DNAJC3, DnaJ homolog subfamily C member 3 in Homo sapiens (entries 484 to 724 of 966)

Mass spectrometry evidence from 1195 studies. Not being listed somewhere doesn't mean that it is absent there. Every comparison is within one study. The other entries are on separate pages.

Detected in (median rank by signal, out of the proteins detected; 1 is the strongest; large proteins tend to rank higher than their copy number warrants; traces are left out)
- jejunal enterocytes	no. 2100 of 6200 (1 study)
- NCI-H1650 cells	no. 1600 of 3300 (1 study)
- SH-SY5Y cells	no. 2300 of 7500 (11 studies, middle half 2100 to 2800)
- HEK293 cells	no. 2200 of 6800 (37 studies, middle half 1700 to 2700)
- articular chondrocytes	no. 2300 of 7200 (1 study)
- amniotic fluid cells	no. 1300 of 2200 (2 studies, 1200 to 1400)
- HEL cells	no. 2000 of 5500 (1 study)
- LNCaP cells	no. 2100 of 6100 (6 studies, 1000 to 2800)
- DAOY cells	no. 2100 of 5900 (2 studies, 1800 to 2400)
- glioblastoma primary cells	no. 1500 of 3200 (1 study)
- thyroid	no. 1200 of 1900 (3 studies, 1000 to 1300)
- neural stem cells	no. 2500 of 8400 (2 studies, 1200 to 3900)
- honeycomb cyst airway	no. 1600 of 3500 (1 study)
- iPSC-derived cardiomyocytes	no. 2100 of 6100 (6 studies, 1500 to 2700)
- CHME3 cells	no. 1700 of 3800 (1 study)
- Huh7 cells (Homo sapiens with Zika virus)	no. 1200 of 1800 (1 study)
- Hs 766T cells	no. 1300 of 2400 (2 studies, 1300 to 1400)
- T-REx-293 cells	no. 2300 of 7100 (2 studies, 1500 to 3200)
- A549-hACE2 cells	no. 2300 of 6700 (1 study)
- skin organoid epidermis	no. 2300 of 7100 (1 study)
- VM-Cub-1 cells	no. 1400 of 2400 (1 study)
- left atrial appendage	no. 1300 of 2200 (1 study)
- Huh7 cells (Homo sapiens with Dengue virus)	no. 1200 of 1800 (1 study)
- lentoid bodies	no. 2600 of 8700 (1 study)
- pluripotent stem cells	no. 2100 of 5600 (1 study)
- peripheral blood leukocytes	no. 1800 of 4100 (1 study)
- Purkinje cells	no. 1600 of 3400 (1 study)
- NCH82 cells	no. 1400 of 2600 (1 study)
- hepatocytes	no. 1700 of 3500 (7 studies, 720 to 1900)
- MFM223 and MDA-MB-231 cells	no. 2400 of 6900 (1 study)
- MAST109 cells	no. 2600 of 8700 (1 study)
- HCC1937 cells	no. 1800 of 4100 (1 study)
- EA.hy926 cells	no. 2500 of 7900 (2 studies, 1900 to 3100)
- DU145 cells	no. 2200 of 6200 (2 studies, 2100 to 2400)
- A549 cells	no. 2300 of 6400 (23 studies, middle half 1700 to 2600)
- Huh1 cells	no. 2200 of 5900 (2 studies)
- endometrium	no. 1800 of 4000 (1 study)
- OCI-AML5 cells	no. 2200 of 5900 (1 study)
- glioma stem cells	no. 2600 of 8500 (2 studies, 1800 to 3500)
- ES-2 cells	no. 2000 of 4800 (1 study)
- interventricular septum	no. 2100 of 5400 (1 study)
- A549-hACE2 cells (Homo sapiens with Severe acute respiratory syndrome coronavirus 2)	no. 2300 of 6700 (1 study)
- H1975 cells	no. 1600 of 3000 (1 study)
- patient-derived glioblastoma cells	no. 1800 of 4100 (1 study)
- hepatocyte spheroids	no. 1600 of 3200 (3 studies, 1500 to 1800)
- NT2-D1 cells	no. 2000 of 4800 (1 study)
- HGEK-16 gingival keratinocytes (Homo sapiens with Aggregatibacter aphrophilus with Aggregatibacter actinomycetemcomitans)	no. 1700 of 3300 (1 study)
- foreskin fibroblasts	no. 1600 of 3000 (3 studies, 730 to 2000)
- mature monocyte-derived dendritic cells (Homo sapiens with human herpesvirus 1)	no. 1800 of 3800 (1 study)
- U251 cells	no. 2100 of 5400 (3 studies, 1900 to 2600)
- Ewing sarcoma cells	no. 2500 of 7300 (1 study)
- thoracic aorta	no. 2400 of 6800 (1 study)
- Flp-In T-REx 293 cells	no. 2600 of 8300 (1 study)
- lymph node	no. 1300 of 2000 (1 study)
- pancreatic tumor stroma	no. 1300 of 1900 (1 study)
- low-grade serous ovarian carcinoma cell lines	no. 2100 of 5500 (1 study)
- skeletal muscle myotubes	no. 1700 of 3400 (2 studies, 1300 to 2000)
- HPAF-II cells	no. 2000 of 4900 (1 study)
- VCaP cells	no. 2300 of 6300 (2 studies, 2200 to 2400)
- H4 neuroglioma cells	no. 1700 of 3500 (1 study)
- iPSC-derived midbrain dopaminergic neurons	no. 2400 of 6800 (2 studies, 2300 to 2500)
- coronary artery smooth muscle cells	no. 1800 of 3600 (2 studies, 1700 to 1800)
- HPDE cells	no. 1500 of 2500 (1 study)
- HGEK-16 gingival keratinocytes	no. 1600 of 3100 (1 study)
- stratum corneum	no. 1700 of 3500 (1 study)
- K562 cells	no. 2400 of 6900 (17 studies, middle half 1900 to 3100)
- leukemic stem/progenitor cells	no. 2600 of 7800 (1 study)
- BT12 cells	no. 1400 of 2400 (1 study)
- MIA PaCa-2 cells	no. 2300 of 6100 (7 studies, 1600 to 2900)
- PNT1A cells	no. 2100 of 5300 (1 study)
- glioblastoma stem cells	no. 1600 of 2900 (2 studies, 1200 to 2000)
- T cells	no. 1900 of 4000 (5 studies, 980 to 2200)
- kidney cortex	no. 2000 of 4600 (2 studies, 1800 to 2200)
- H460 cells	no. 2000 of 4800 (2 studies, 1400 to 2700)
- induced neurons	no. 2600 of 7600 (3 studies, 1600 to 3400)
- SKOV3-IP1 cells	no. 2400 of 6300 (1 study)
- HGEK-16 gingival keratinocytes (Homo sapiens with Aggregatibacter aphrophilus)	no. 1700 of 3300 (1 study)
- OVCAR-3 cells	no. 2800 of 8700 (2 studies, 2100 to 3500)
- A549-ACE2 cells (Homo sapiens with Severe acute respiratory syndrome-related coronavirus)	no. 2300 of 5700 (1 study)
- stem cell-derived cerebral organoids	no. 2200 of 5600 (1 study)
- HEK293T cells	no. 2300 of 6000 (32 studies, middle half 1800 to 2800)
- breast cell lines	no. 1500 of 2300 (1 study)
- olfactory neuroepithelial cells	no. 1600 of 2900 (1 study)
- AsPC-1 cells	no. 2200 of 5300 (2 studies, 1900 to 2500)
- neuroepithelial stem cells	no. 1700 of 3200 (1 study)
- A375R cells	no. 2300 of 5600 (1 study)
- AC16 cells (Homo sapiens with Severe acute respiratory syndrome coronavirus 2)	no. 2000 of 4400 (1 study)
- MOLT-16 cells	no. 1800 of 3400 (1 study)
- urine	no. 1500 of 2300 (1 study)
- HEK293A cells	no. 2000 of 4400 (1 study)
- EBC-1 cells	no. 2200 of 5000 (2 studies, 2000 to 2300)
- kidney	no. 1900 of 3800 (4 studies, 1400 to 2200)
- A549-ACE2 cells (Homo sapiens with Severe acute respiratory syndrome coronavirus 2)	no. 2300 of 5700 (3 studies, 1300 to 2900)
- acute myeloid leukemia cells	no. 2000 of 4300 (1 study)
- Ramos cells	no. 2300 of 5500 (4 studies, 1900 to 2800)
- Jurkat cells	no. 2500 of 6700 (12 studies, middle half 2100 to 3100)
- left atrium	no. 2300 of 5300 (1 study)
- RD cells (Homo sapiens with Enterovirus A71)	no. 1600 of 2600 (1 study)
- visceral adipose tissue	no. 1500 of 2300 (1 study)
- HSB-2 cells	no. 1800 of 3300 (1 study)
- HGEK-16 gingival keratinocytes (Homo sapiens with Aggregatibacter actinomycetemcomitans)	no. 1800 of 3300 (1 study)
- Caki-1 cells	no. 1800 of 3400 (1 study)
- BEAS-2B cells	no. 2300 of 5100 (2 studies, 1700 to 2900)
- CD34+ bone marrow cells	no. 2000 of 4100 (1 study)
- Merkel cell carcinoma xenograft tumor (Homo sapiens with Mus musculus)	no. 3300 of 11000 (1 study)
- NCI-H1975 cells	no. 2800 of 7900 (1 study)
- A549-ACE2 cells	no. 2400 of 5700 (3 studies, 1300 to 3200)
- podocytes	no. 1700 of 2900 (1 study)
- QBI-293 cells	no. 2700 of 7000 (1 study)
- NCI-H292 cells	no. 2500 of 6000 (1 study)
- epithelial cells	no. 1700 of 2900 (1 study)
- skeletal muscle	no. 2300 of 5100 (1 study)
- olfactory mucosa	no. 1900 of 3300 (1 study)
- UT-7 cells	no. 2500 of 5900 (1 study)
- HAP1 cells	no. 2700 of 7100 (11 studies, middle half 1900 to 3400)
- low-grade serous ovarian cancer cells	no. 1900 of 3400 (1 study)
- subcutaneous adipose tissue	no. 2100 of 3900 (3 studies, 1600 to 2500)
- colon cancer cells	no. 2600 of 6100 (1 study)
- MCF7-TR cells	no. 1800 of 3100 (1 study)
- NCI-H2030 cells	no. 2500 of 5600 (2 studies, 1900 to 3100)
- heart	no. 2100 of 4200 (3 studies, 1600 to 2500)
- BLM cells	no. 2900 of 7700 (1 study)
- OCI-AML3 cells	no. 2200 of 4300 (3 studies, 1700 to 2400)
- HepaRG cells	no. 1600 of 2400 (1 study)
- HK-2 cells	no. 2300 of 4600 (2 studies, 2000 to 2500)
- H1299 cells	no. 2900 of 7500 (2 studies, 1700 to 4100)
- SK-N-SH cells (Homo sapiens with Japanese encephalitis virus)	no. 1900 of 3200 (1 study)
- adipocytes	no. 2100 of 3700 (2 studies, 1600 to 2600)
- LN-229 cells	no. 1800 of 2900 (1 study)
- ACHN cells	no. 2000 of 3400 (1 study)
- CD4+CCR6+ T cells	no. 2400 of 5000 (1 study)
- cervical squamous cell carcinoma cells	no. 2700 of 6300 (1 study)
- C3A cells	no. 2000 of 3400 (1 study)
- myocardium	no. 2700 of 6000 (1 study)
- SK-N-SH cells	no. 2000 of 3300 (1 study)
- skin tumor	no. 2800 of 6500 (1 study)
- CA1 region of hippocampus	no. 2500 of 5300 (1 study)
- hematopoietic stem cells	no. 2000 of 3500 (1 study)
- MOLT-4 cells	no. 2600 of 5600 (2 studies, 2300 to 2800)
- aortic valve	no. 2100 of 3800 (1 study)
- SK-N-BE(2) cells	no. 2800 of 6600 (2 studies, 2100 to 3500)
- right ventricle myocardium	no. 1800 of 2600 (1 study)
- MO3.13 cells	no. 1900 of 3200 (1 study)
- SK-MEL-2 cells	no. 2800 of 6600 (1 study)
- A549 cells (Homo sapiens with Influenza A virus)	no. 2900 of 7100 (4 studies, 2400 to 3400)
- SU-DIPGXIII cells	no. 1800 of 2600 (1 study)
- HMy2.C1R cells	no. 3100 of 7700 (1 study)
- urothelial tumor cells	no. 2200 of 3700 (1 study)
- Expi293F cells	no. 2100 of 3400 (1 study)
- CD4+ T cells	no. 3100 of 7700 (2 studies, 2600 to 3600)
- hESC-derived organoids	no. 3000 of 7200 (1 study)
- T2 cells	no. 2400 of 4700 (1 study)
- SK-HEP-1 cells	no. 2200 of 3600 (1 study)
- Flp-In 293 cells	no. 3100 of 7700 (1 study)
- SK-N-SH cells (Homo sapiens with West Nile virus)	no. 2000 of 3200 (1 study)
- neurons	no. 2700 of 5800 (1 study)
- anterior lens capsule	no. 2700 of 5500 (1 study)
- vertebra bone marrow	no. 2700 of 5400 (1 study)
- perirhinal cortex	no. 2600 of 4900 (1 study)
- high-grade glioma	no. 2500 of 4600 (1 study)
- double-positive cells	no. 2800 of 5800 (1 study)
- right atrial appendage	no. 2300 of 3900 (1 study)
- urinary bladder	no. 2500 of 4600 (1 study)
- hippocampus	no. 2700 of 5300 (1 study)
- epidermis of skin equivalent	no. 2200 of 3700 (1 study)
- HCCLM3 cells	no. 2800 of 5800 (1 study)
- A431/CCKBR cells	no. 2200 of 3500 (1 study)
- pelvis bone marrow	no. 2700 of 5500 (1 study)
- Ewing sarcoma xenograft tumors (Homo sapiens with Mus musculus)	no. 2800 of 5600 (1 study)
- OV81.2 cells	no. 3100 of 7200 (1 study)
- MDA-MB-231-LM2 cells	no. 2800 of 5600 (1 study)
- RCC4 cells	no. 3000 of 6300 (1 study)
- diffuse intrinsic pontine glioma cells	no. 2400 of 4100 (1 study)
- OE33 cells	no. 2300 of 3700 (1 study)
- COR-L24 cells	no. 3500 of 8500 (1 study)
- SK-N-BE(2)-C cells	no. 2600 of 4700 (1 study)
- NCI-H838 cells	no. 2100 of 3100 (1 study)
- pancreatic cancer cells	no. 3000 of 6300 (3 studies, 860 to 3900)
- telencephalic organoids	no. 2900 of 5900 (1 study)
- LOUCY cells	no. 2300 of 3600 (1 study)
- cerebral cortex	no. 3000 of 6200 (2 studies, 2900 to 3000)
- KARPAS-45 cells	no. 2200 of 3400 (1 study)
- hepatocyte-like cells	no. 2200 of 3300 (1 study)
- Caki-2 cells	no. 2200 of 3300 (1 study)
- jejunal mucosa	no. 3100 of 6400 (1 study)
- substantia nigra	no. 2800 of 5000 (2 studies, 2500 to 3000)
- intracellular in epithelial cells (Pseudomonas aeruginosa with Homo sapiens)	no. 2500 of 4200 (1 study)
- kidney tubules	no. 2800 of 5000 (1 study)
- ChiPS4 cells	no. 2500 of 3900 (1 study)
- HMEC-1 cells	no. 2300 of 3300 (1 study)
- entorhinal cortex	no. 2800 of 4800 (1 study)
- HEK293 Flp-In cells	no. 3700 of 8400 (1 study)
- stem cell-derived islets	no. 2800 of 4700 (1 study)
- H9 embryonic stem cells	no. 2700 of 4600 (1 study)
- iPSC-derived neurons	no. 3300 of 6800 (6 studies, 1400 to 4300)
- left ventricle	no. 2900 of 5000 (5 studies, 2100 to 4000)
- A1847 cells	no. 2700 of 4400 (1 study)
- mobilized peripheral blood CD34+ cells	no. 3700 of 8300 (1 study)
- C-28/I2 cells	no. 2600 of 3800 (1 study)
- adrenal gland	no. 3500 of 6900 (2 studies, 3400 to 3600)
- BT-474 cells	no. 3300 of 5800 (4 studies, 1800 to 3800)
- SEM cells	no. 3900 of 8100 (1 study)
- naive pluripotent stem cells	no. 2900 of 4300 (1 study)
- A673 cells	no. 3400 of 5900 (2 studies, 3100 to 3700)
- jejunal enteroids	no. 3600 of 6700 (1 study)
- SK-N-BE(2) cells (Homo sapiens with Human alphaherpesvirus 3)	no. 3500 of 5600 (1 study)
- brain organoids (Homo sapiens with Oropouche virus)	no. 3400 of 5200 (1 study)
- D283 Med cells	no. 4600 of 9600 (1 study)
- A549 cells (Homo sapiens with Influenza B virus)	no. 3400 of 5300 (1 study)
- medulloblastoma	no. 4300 of 7700 (2 studies, 3700 to 4800)
- temporal cortex	no. 3700 of 5300 (1 study)
- white matter	no. 4200 of 6900 (1 study)
- mammary xenograft tumor (Homo sapiens with Mus musculus)	no. 4700 of 8300 (1 study)
- RS4;11 cells	no. 4000 of 5800 (1 study)
- medulloblastoma tumor	no. 4900 of 8300 (1 study)
- hippocampal graft (Homo sapiens with Mus musculus)	no. 5000 of 7600 (1 study)

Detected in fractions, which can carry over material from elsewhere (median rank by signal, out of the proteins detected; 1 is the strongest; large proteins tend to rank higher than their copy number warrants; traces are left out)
- HEK293T cells, REEP5-positive ER membrane vesicles	no. 93 of 3700 (1 study)
- HEK293T cells, SEC61b-positive ER membrane vesicles	no. 69 of 1700 (1 study)
- plasma cells, cell surface	no. 120 of 3500 (1 study)
- HEK293T cells, lysosomes	no. 110 of 2600 (1 study)
- retinal pigment epithelium, mitochondria-enriched fraction	no. 150 of 4100 (1 study)
- MOLM-13 cells, mitochondria	no. 140 of 2100 (1 study)
- salivary pellicle, pellicle	no. 96 of 430 (1 study)
- fibroblasts, organelles	no. 450 of 6700 (1 study)
- fibroblasts, organelles (Homo sapiens with Murine respirovirus)	no. 480 of 6700 (1 study)
- seminal plasma, extracellular vesicles	no. 170 of 720 (1 study)
- iPSC-derived astrocytes, culture medium	no. 360 of 3100 (1 study)
- brain microvascular endothelial cells, extracellular vesicles	no. 340 of 2900 (1 study)
- HCT116 cells, nucleus	no. 490 of 4700 (1 study)
- metastatic melanoma tissue, extracellular vesicles	no. 560 of 6000 (1 study)
- HEK293T cells, microsomes	no. 570 of 6400 (1 study)
- fibroblasts, nucleus	no. 660 of 6600 (1 study)
- fibroblasts, nucleus (Homo sapiens with Murine respirovirus)	no. 680 of 6600 (1 study)
- bronchial epithelial cells, mucus	no. 530 of 4000 (1 study)
- COLO 205 cells, culture medium	no. 420 of 2200 (1 study)
- engineered vascular tissue, ECM-enriched extract (guanidine)	no. 790 of 7800 (1 study)
- HEK293T cells, extracellular vesicles	no. 520 of 3400 (2 studies, 260 to 770)
- Huh7 cells, cytoplasm	no. 680 of 5700 (1 study)
- nasal epithelial cells, mucus	no. 580 of 4000 (1 study)
- THP-1 macrophages, lipid droplets	no. 370 of 1600 (1 study)
- glioblastoma cells, mitochondria-associated membranes	no. 810 of 7500 (1 study)